# BT_0854 DNA methylase, Bacteroides thetaiotaomicron

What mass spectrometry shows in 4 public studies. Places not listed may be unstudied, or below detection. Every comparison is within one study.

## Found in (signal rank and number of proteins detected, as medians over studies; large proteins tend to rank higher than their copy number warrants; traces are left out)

* cultured cells (Bacteroides thetaiotaomicron with Agathobacter rectalis) | #400 of 2000 (1 study)
* cultured cells | #430 of 1900 (4 studies, 190 to 970)

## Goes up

* BT1221 (G6PDH) deletion vs wild type, in whole cells of Bacteroides thetaiotaomicron VPI-5482: 9.2x (n=6)
* rokA (glucokinase) deletion vs wild type, in whole cells of Bacteroides thetaiotaomicron VPI-5482: 9.5x (n=5)

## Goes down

* egg-white protein vs glucose as sole carbon source, in Bacteroides thetaiotaomicron VPI-5482 cultures in minimal medium: 2.9x (n=3)
* mucin vs glucose as sole carbon source, in Bacteroides thetaiotaomicron VPI-5482 cultures in minimal medium: 2.6x (n=3)
* soy protein vs glucose as sole carbon source, in Bacteroides thetaiotaomicron VPI-5482 cultures in minimal medium: 3.5x (n=3)
* ppGpp0 in rokA deletion vs rokA deletion alone, in whole cells of Bacteroides thetaiotaomicron VPI-5482: 8.4x (n=5)